**UBE2L6 – Ubiquitin-conjugating enzyme E2L 6, Sus scrofa [ENSSSCP00000025317]**

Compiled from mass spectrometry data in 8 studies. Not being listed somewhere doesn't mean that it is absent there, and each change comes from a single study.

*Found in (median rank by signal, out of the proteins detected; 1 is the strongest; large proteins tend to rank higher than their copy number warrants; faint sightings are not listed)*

• endometrium — #1400 of 5100 (1 study)
• stomach fundus — #1000 of 2400 (1 study)
• peripheral blood mononuclear cells — #1300 of 2800 (1 study)
• jejunum — #1400 of 3500 (1 study)
• stomach pylorus — #1600 of 3000 (1 study)
• heart left ventricle — #2200 of 3500 (1 study)
• anterior pituitary cells — #3300 of 6400 (1 study)
• left atrium — #3300 of 5200 (1 study)
• left ventricle — #3200 of 5000 (1 study)
• lung — #3100 of 4600 (1 study)
• right ventricle — #3300 of 5000 (1 study)
• right atrium — #3400 of 5200 (1 study)

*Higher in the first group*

• longissimus dorsi muscle of small-body Lijiang pigs | 6 months vs 0 months old, small-body Lijiang pigs | 2.5× (n=3)